Metabolite differences between a skeletal muscle-colonizing 4T1 subline and parental mouse 4T1 cells, negative ion mode

A 4T1 subline (4T1-SkM) was selected by repeatedly passaging cells from a rare skeletal muscle metastasis through BALB/c mice, giving cells that colonize muscle efficiently. Skeletal muscle resists metastatic growth, and oxidative stress is thought to be a main barrier. The subline and parental 4T1 cells were cultured identically, extracted at equal cell numbers, and compared by liquid chromatography–mass spectrometry in negative ion mode.

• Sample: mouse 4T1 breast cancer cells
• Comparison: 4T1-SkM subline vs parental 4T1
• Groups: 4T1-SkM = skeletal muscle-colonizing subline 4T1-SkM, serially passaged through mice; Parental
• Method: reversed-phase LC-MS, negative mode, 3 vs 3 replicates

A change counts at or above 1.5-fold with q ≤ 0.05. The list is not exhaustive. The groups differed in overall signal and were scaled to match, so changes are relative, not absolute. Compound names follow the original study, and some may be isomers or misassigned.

Of 68 compounds compared, 9 were higher and 7 lower in “4T1-SkM” than in “Parental”.

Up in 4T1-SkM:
• Hexuronic acid: 8.7x, 3/3 agree
• Glyceraldehyde 3-phosphate or Dihydroxyacetone phosphate: 6.7x, 3/3 agree
• Pantetheine 4'-phosphate: 3.2x, 3/3 agree
• 6-Phosphogluconic acid: 2.9x, 3/3 agree
• S-Glutathionylcysteine: 2.5x, 3/3 agree
• FMN: 2.4x, 3/3 agree
• Phosphoserine: 2.3x, 3/3 agree
• Fructose 1,6-bisphosphate: 2.1x, 3/3 agree
• Glutamine: 1.9x, 3/3 agree

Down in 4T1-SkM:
• UMP: 5.1x, 3/3 agree
• NAD+: 4.5x, 3/3 agree
• GMP: 3.9x, 3/3 agree
• Glycerol 3-phosphate: 3.2x, 3/3 agree
• Glutathione: 2.3x, 3/3 agree
• UDP-glucuronic acid: 1.9x, 3/3 agree

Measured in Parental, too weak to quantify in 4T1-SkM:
• Phosphoethanolamine: 3/3 replicates

In the subline, triose phosphates, fructose 1,6-bisphosphate and 6-phosphogluconate are higher, pointing to shifts in glycolysis and the oxidative pentose phosphate pathway. Glutathione, NAD+ and nucleotide monophosphates (UMP, GMP) are lower, and phosphoethanolamine was not detected in the subline. Because the subline went through in vivo selection, some differences may reflect clonal drift rather than muscle adaptation.